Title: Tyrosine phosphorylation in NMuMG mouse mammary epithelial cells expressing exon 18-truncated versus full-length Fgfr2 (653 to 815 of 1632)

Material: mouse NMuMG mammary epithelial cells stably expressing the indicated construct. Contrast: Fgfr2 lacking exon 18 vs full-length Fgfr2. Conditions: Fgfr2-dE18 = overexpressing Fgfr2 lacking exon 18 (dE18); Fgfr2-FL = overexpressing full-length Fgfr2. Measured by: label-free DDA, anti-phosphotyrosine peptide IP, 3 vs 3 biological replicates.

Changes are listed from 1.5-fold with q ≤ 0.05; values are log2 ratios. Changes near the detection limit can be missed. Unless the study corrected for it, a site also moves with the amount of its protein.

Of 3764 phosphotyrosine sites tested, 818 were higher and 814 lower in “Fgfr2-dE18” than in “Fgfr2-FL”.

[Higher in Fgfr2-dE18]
- Anxa2 Y327, Annexin A2 [P07356]	+1.5, 2/2 agree
- Eif4b Y141, Eukaryotic translation initiation factor 4B [Q8BGD9]	+1.5, 3/3 agree
- Akr1b1 Y310, Aldo-keto reductase family 1 member B1 [P45376]	+1.5, 2/2 agree
- Apbb2 Y307, Amyloid beta precursor protein binding family B member 2 [Q9DBR4]	+1.5, 3/3 agree
- Cuedc1 Y232, CUE domain-containing protein 1 [Q8R3V6]	+1.5, 3/3 agree
- Insr Y1351, Insulin receptor [P15208]	+1.5, 2/2 agree
- Psmd3 Y453, 26S proteasome non-ATPase regulatory subunit 3 [P14685]	+1.4, 3/3 agree
- Ehd2 Y458, EH domain-containing protein 2 [Q8BH64]	+1.4, 3/3 agree
- Tnrc6b Y1164, Trinucleotide repeat-containing gene 6B protein [Q8BKI2]	+1.4, 3/3 agree
- Inppl1 Y988, Phosphatidylinositol 3,4,5-trisphosphate 5-phosphatase 2 [Q6P549]	+1.4, 3/3 agree
- Otud7b Y610, OTU domain-containing protein 7B [B2RUR8]	+1.4, 3/3 agree
- Flrt3 Y575, Leucine-rich repeat transmembrane protein FLRT3 [Q8BGT1]	+1.4, 3/3 agree
- Samd4b Y166, Protein Smaug homolog 2 [Q80XS6]	+1.4, 2/2 agree
- Septin7 Y318, Septin-7 [O55131]	+1.4, 2/2 agree
- Tes Y236, Testin [P47226]	+1.4, 3/3 agree
- Peak1 Y879, Inactive tyrosine-protein kinase PEAK1 [Q69Z38]	+1.4, 3/3 agree
- Sh3yl1 Y267, SH3 domain-containing YSC84-like protein 1 [O08641]	+1.4, 3/3 agree
- Htatip2 Y111, Protein HTATIP2 [Q9Z2G9]	+1.4, 3/3 agree
- Sbf1 Y1764, Myotubularin-related protein 5 [Q6ZPE2]	+1.4, 3/3 agree
- Limd2 Y103, LIM domain-containing protein 2 [Q8BGB5]	+1.4, 2/2 agree
- Scrib Y986, Protein scribble homolog [Q80U72]	+1.4, 3/3 agree
- Anxa1 Y335, Annexin A1 [P10107]	+1.4, 3/3 agree
- Blnk Y178, B-cell linker protein [Q9QUN3]	+1.4, 3/3 agree
- Rab35 Y37, Ras-related protein Rab-35 [Q6PHN9]	+1.4, 3/3 agree
- Akap13 Y2168, A-kinase anchor protein 13 [E9Q394]	+1.4, 3/3 agree
- Tulp4 Y1087, Tubby-related protein 4 [Q9JIL5]	+1.4, 2/2 agree
- Rassf8 Y418, Ras association domain-containing protein 8 [Q8CJ96]	+1.4, 3/3 agree
- Exoc2 Y359, Exocyst complex component 2 [Q9D4H1]	+1.4, 3/3 agree
- Imp4 Y226, U3 small nucleolar ribonucleoprotein protein IMP4 [Q8VHZ7]	+1.4, 3/3 agree
- Nabp1 Y156, SOSS complex subunit B2 [Q8BGW5]	+1.4, 2/2 agree
- Apbb2 Y164, Amyloid beta precursor protein binding family B member 2 [Q9DBR4]	+1.4, 3/3 agree
- Plin3 Y53, Perilipin-3 [Q9DBG5]	+1.4, 3/3 agree
- Npm1 Y29, Nucleophosmin [Q61937]	+1.4, 3/3 agree
- Pitpna Y155, Phosphatidylinositol transfer protein alpha isoform [P53810]	+1.4, 3/3 agree
- Rab4b Y189, Ras-related protein Rab-4B [Q91ZR1]	+1.4, 2/2 agree
- Rps3 Y166, Small ribosomal subunit protein uS3 [P62908]	+1.4, 3/3 agree
- Rasa2 Y225, Ras GTPase-activating protein 2 [P58069]	+1.4, 3/3 agree
- Inava Y333, Innate immunity activator protein [Q7TN12]	+1.4, 3/3 agree
- Arap2 Y187, Arf-GAP with Rho-GAP domain, ANK repeat and PH domain-containing protein 2 [Q8BZ05]	+1.4, 2/2 agree
- Ralgps2 Y427, Ras-specific guanine nucleotide-releasing factor RalGPS2 [Q9ERD6]	+1.4, 2/2 agree
- Errfi1 Y393, ERBB receptor feedback inhibitor 1 [Q99JZ7]	+1.4, 3/3 agree
- Tln1 Y70, Talin-1 [P26039]	+1.4, 3/3 agree
- Psmc1 Y71, 26S proteasome regulatory subunit 4 [P62192]	+1.4, 3/3 agree
- Myh9 Y400, Myosin-9 [Q8VDD5]	+1.4, 2/2 agree
- Slc20a2 Y354, Sodium-dependent phosphate transporter 2 [Q80UP8]	+1.4, 3/3 agree
- Exoc2 Y204, Exocyst complex component 2 [Q9D4H1]	+1.4, 3/3 agree
- Dock11 Y1103, Dedicator of cytokinesis protein 11 [A2AF47]	+1.4, 3/3 agree
- Arf6 Y150, ADP-ribosylation factor 6 [P62331]	+1.4, 3/3 agree
- Ptprg Y1161, Receptor-type tyrosine-protein phosphatase gamma [Q05909]	+1.4, 3/3 agree
- Cotl1 Y14, Coactosin-like protein [Q9CQI6]	+1.4, 2/2 agree
- Gprc5a Y318, Retinoic acid-induced protein 3 [Q8BHL4]	+1.4, 3/3 agree
- Cope Y202, Coatomer subunit epsilon [O89079]	+1.4, 3/3 agree
- Ppfibp2 Y421, Liprin-beta-2 [O35711]	+1.4, 3/3 agree
- Neurl4 Y1556, Neuralized-like protein 4 [Q5NCX5]	+1.4, 3/3 agree
- Acp1 Y158, Low molecular weight phosphotyrosine protein phosphatase [Q9D358]	+1.4, 3/3 agree
- Ctnnd1 Y334, Catenin delta-1 [P30999]	+1.3, 3/3 agree
- Crip2 Y13, Cysteine-rich protein 2 [Q9DCT8]	+1.3, 3/3 agree
- Acsl4 Y582, Long-chain-fatty-acid--CoA ligase 4 [Q9QUJ7]	+1.3, 3/3 agree
- Usp6nl Y58, USP6 N-terminal-like protein [Q80XC3]	+1.3, 3/3 agree
- Triobp Y1974, TRIO and F-actin-binding protein [Q99KW3]	+1.3, 3/3 agree
- Snx6 Y320, Sorting nexin-6 [Q6P8X1]	+1.3, 3/3 agree
- Pgm1 Y476, Phosphoglucomutase-1 [Q9D0F9]	+1.3, 3/3 agree
- Timm13 Y73, Mitochondrial import inner membrane translocase subunit Tim13 [P62075]	+1.3, 3/3 agree
- Eps15l1 Y74, Epidermal growth factor receptor substrate 15-like 1 [Q60902]	+1.3, 3/3 agree
- Pfdn6 Y82, Prefoldin subunit 6 [Q03958]	+1.3, 3/3 agree
- Slc4a8 Y48, Electroneutral sodium bicarbonate exchanger 1 [Q8JZR6]	+1.3, 2/2 agree
- Eps8 Y612, Epidermal growth factor receptor kinase substrate 8 [Q08509]	+1.3, 3/3 agree
- Tnks1bp1 Y953, 182 kDa tankyrase-1-binding protein [P58871]	+1.3, 3/3 agree
- Apbb2 Y165, Amyloid beta precursor protein binding family B member 2 [Q9DBR4]	+1.3, 3/3 agree
- Rexo2 Y180, Oligoribonuclease, mitochondrial [Q9D8S4]	+1.3, 2/2 agree
- Ano1 Y955, Anoctamin-1 [Q8BHY3]	+1.3, 3/3 agree
- Atxn7l3b Y45, Ataxin-7-like protein 3B [Q3UD01]	+1.3, 3/3 agree
- Cndp2 Y190, Cytosolic non-specific dipeptidase [Q9D1A2]	+1.3, 3/3 agree
- Plin3 Y239, Perilipin-3 [Q9DBG5]	+1.3, 2/2 agree
- Ctnnd1 Y389, Catenin delta-1 [P30999]	+1.3, 2/2 agree
- Triobp Y1497, TRIO and F-actin-binding protein [Q99KW3]	+1.3, 3/3 agree
- Chmp4c Y42, Charged multivesicular body protein 4c [Q9D7F7]	+1.3, 3/3 agree
- Esyt1 Y349, Extended synaptotagmin-1 [Q3U7R1]	+1.3, 3/3 agree
- Hnrnpk Y135, Heterogeneous nuclear ribonucleoprotein K [P61979]	+1.3, 2/2 agree
- Rspry1 Y497, RING finger and SPRY domain-containing protein 1 [Q8BVR6]	+1.3, 3/3 agree
- Agps Y632, Alkyldihydroxyacetonephosphate synthase, peroxisomal [Q8C0I1]	+1.3, 3/3 agree

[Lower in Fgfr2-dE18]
- Ifngr1 Y396, Interferon gamma receptor 1 [P15261]	-1.6, 2/2 agree
- Nrp1 Y899, Neuropilin-1 [P97333]	-1.6, 3/3 agree
- Ttyh2 Y494, Protein tweety homolog 2 [Q3TH73]	-1.6, 3/3 agree
- Iqce Y47, IQ domain-containing protein E [Q6PCQ0]	-1.6, 3/3 agree
- Cyth2 Y235, Cytohesin-2 [P63034]	-1.6, 2/2 agree
- Dnajb6 Y65, DnaJ homolog subfamily B member 6 [O54946]	-1.6, 2/2 agree
- Flot2 Y351, Flotillin-2 [Q60634]	-1.6, 2/2 agree
- Sptbn1 Y1680, Spectrin beta chain, non-erythrocytic 1 [Q62261]	-1.6, 3/3 agree
- Naxd Y81, ATP-dependent (S)-NAD(P)H-hydrate dehydratase [Q9CZ42]	-1.6, 3/3 agree
- Crim1 Y1020, Cysteine-rich motor neuron 1 protein [Q9JLL0]	-1.6, 3/3 agree
- Flnc Y771, Filamin-C [Q8VHX6]	-1.6, 2/2 agree
- Q9D8L0 Y79, Uncharacterized protein C11orf52 homolog	-1.6, 3/3 agree
- Myh9 Y1408, Myosin-9 [Q8VDD5]	-1.6, 3/3 agree
- Magohb Y40, Protein mago nashi homolog 2 [Q9CQL1]	-1.6, 3/3 agree
- Myof Y507, Myoferlin [Q69ZN7]	-1.6, 3/3 agree
- Tjap1 Y11, Tight junction-associated protein 1 [Q9DCD5]	-1.6, 3/3 agree
- Ctnnb1 Y489, Catenin beta-1 [Q02248]	-1.6, 3/3 agree
- Ptk2 Y576, Focal adhesion kinase 1 [P34152]	-1.6, 3/3 agree
- Pik3r1 Y607, Phosphatidylinositol 3-kinase regulatory subunit alpha [P26450]	-1.6, 3/3 agree
- Garem1 Y453, GRB2-associated and regulator of MAPK protein [Q3UFT3]	-1.6, 3/3 agree
- Irs2 Y671, Insulin receptor substrate 2 [P81122]	-1.6, 2/2 agree
- Itsn2 Y922, Intersectin-2 [Q9Z0R6]	-1.6, 3/3 agree
- Cgn Y45, Cingulin [P59242]	-1.6, 2/2 agree
- Nhsl2 Y1211, NHS-like protein 2 [B1AXH1]	-1.6, 3/3 agree
- Cldn2 Y198, Claudin-2 [O88552]	-1.6, 3/3 agree
- Anks1a Y472, Ankyrin repeat and SAM domain-containing protein 1A [P59672]	-1.6, 3/3 agree
- Plcg1 Y977, 1-phosphatidylinositol 4,5-bisphosphate phosphodiesterase gamma-1 [Q62077]	-1.6, 2/2 agree
- Kirrel3 Y691, Kin of IRRE-like protein 3 [Q8BR86]	-1.6, 3/3 agree
- Nfx1 Y48, Transcriptional repressor NF-X1 [B1AY10]	-1.6, 2/2 agree
- Gjb3 Y117, Gap junction beta-3 protein [P28231]	-1.6, 3/3 agree
- Nedd9 Y91, Enhancer of filamentation 1 [O35177]	-1.5, 2/2 agree
- Kiaa1328 Y268, Protein hinderin [Q6NZK5]	-1.5, 2/2 agree
- Laptm4a Y230, Lysosomal-associated transmembrane protein 4A [Q60961]	-1.5, 3/3 agree
- Ablim1 Y401, Actin-binding LIM protein 1 [Q8K4G5]	-1.5, 3/3 agree
- Psip1 Y18, PC4 and SFRS1-interacting protein [Q99JF8]	-1.5, 2/2 agree
- Epha4 Y602, Ephrin type-A receptor 4 [Q03137]	-1.5, 3/3 agree
- Yes1 Y221, Tyrosine-protein kinase Yes [Q04736]	-1.5, 2/2 agree
- Rpl3 Y307, Large ribosomal subunit protein uL3 [P27659]	-1.5, 2/2 agree
- Eif4a1 Y197, Eukaryotic initiation factor 4A-I [P60843]	-1.5, 3/3 agree
- Mfap3 Y277, Microfibril-associated glycoprotein 3 [Q922T2]	-1.5, 3/3 agree
- Igsf11 Y355, Immunoglobulin superfamily member 11 [P0C673]	-1.5, 3/3 agree
- Nbea Y2060, Neurobeachin [Q9EPN1]	-1.5, 3/3 agree
- Troap Y171, Tastin [B7ZNG4]	-1.5, 2/2 agree
- Gsk3b Y216, Glycogen synthase kinase-3 beta [Q9WV60]	-1.5, 3/3 agree
- Plpp3 Y4, Phospholipid phosphatase 3 [Q99JY8]	-1.5, 3/3 agree
- Magi2 Y361, Membrane-associated guanylate kinase, WW and PDZ domain-containing protein 2 [Q9WVQ1]	-1.5, 2/2 agree
- Cavin1 Y310, Caveolae-associated protein 1 [O54724]	-1.5, 3/3 agree
- Ppa1 Y193, Inorganic pyrophosphatase [Q9D819]	-1.5, 2/2 agree
- Sh2b3 Y536, SH2B adapter protein 3 [O09039]	-1.5, 3/3 agree
- Slc38a9 Y40, Neutral amino acid transporter 9 [Q8BGD6]	-1.5, 2/2 agree
- Cav1 Y42, Caveolin-1 [P49817]	-1.5, 3/3 agree
- Tns3 Y1368, Tensin-3 [Q5SSZ5]	-1.5, 3/3 agree
- Egfr Y1172, Epidermal growth factor receptor [Q01279]	-1.5, 3/3 agree
- Cavin2 Y103, Caveolae-associated protein 2 [Q63918]	-1.5, 2/2 agree
- Golga1 Y589, Golgin subfamily A member 1 [Q9CW79]	-1.5, 3/3 agree
- Myh9 Y754, Myosin-9 [Q8VDD5]	-1.5, 3/3 agree
- Elp4 Y181, Elongator complex protein 4 [Q9ER73]	-1.5, 3/3 agree
- Egfr Y1110, Epidermal growth factor receptor [Q01279]	-1.5, 3/3 agree
- Kirrel1 Y756, Kin of IRRE-like protein 1 [Q80W68]	-1.5, 3/3 agree
- Rigi Y854, Antiviral innate immune response receptor RIG-I [Q6Q899]	-1.5, 2/2 agree
- Bmpr2 Y979, Bone morphogenetic protein receptor type-2 [O35607]	-1.5, 3/3 agree
- Vps13b Y2722, Intermembrane lipid transfer protein VPS13B [Q80TY5]	-1.5, 2/2 agree
- Tns2 Y483, Tensin-2 [Q8CGB6]	-1.5, 3/3 agree
- Jcad Y296, Junctional cadherin 5-associated protein [Q5DTX6]	-1.5, 2/2 agree
- Fgfr2 Y521, Fibroblast growth factor receptor 2 [Fgfr2-Bicc1-T2A-Puro]	-1.4, 3/3 agree
- Ptprf Y1612, Receptor-type tyrosine-protein phosphatase F [A2A8L5]	-1.4, 2/2 agree
- Krt18 Y122, Keratin, type I cytoskeletal 18 [P05784]	-1.4, 3/3 agree
- Vps13b Y1785, Intermembrane lipid transfer protein VPS13B [Q80TY5]	-1.4, 3/3 agree
- Kiaa0753 Y166, Protein moonraker [Q6A000]	-1.4, 3/3 agree
- Hgs Y237, Hepatocyte growth factor-regulated tyrosine kinase substrate [Q99LI8]	-1.4, 2/2 agree
- Flot2 Y163, Flotillin-2 [Q60634]	-1.4, 3/3 agree
- Fam219b Y139, Protein FAM219B [Q14DQ1]	-1.4, 3/3 agree
- App Y757, Amyloid-beta precursor protein [P12023]	-1.4, 3/3 agree
- Il13ra1 Y399, Interleukin-13 receptor subunit alpha-1 [O09030]	-1.4, 3/3 agree
- Krt19 Y60, Keratin, type I cytoskeletal 19 [P19001]	-1.4, 2/2 agree
- Myof Y1514, Myoferlin [Q69ZN7]	-1.4, 2/2 agree
- Fat4 Y4715, Protocadherin Fat 4 [Q2PZL6]	-1.4, 2/2 agree
- Tnfrsf21 Y460, Tumor necrosis factor receptor superfamily member 21 [Q9EPU5]	-1.4, 3/3 agree
- Myo6 Y1089, Unconventional myosin-VI [Q64331]	-1.4, 3/3 agree
- Arhgap42 Y342, Rho GTPase-activating protein 42 [B2RQE8]	-1.4, 3/3 agree
- Ugdh Y352, UDP-glucose 6-dehydrogenase [O70475]	-1.4, 3/3 agree
- Tnk2 Y842, Activated CDC42 kinase 1 [O54967]	-1.4, 3/3 agree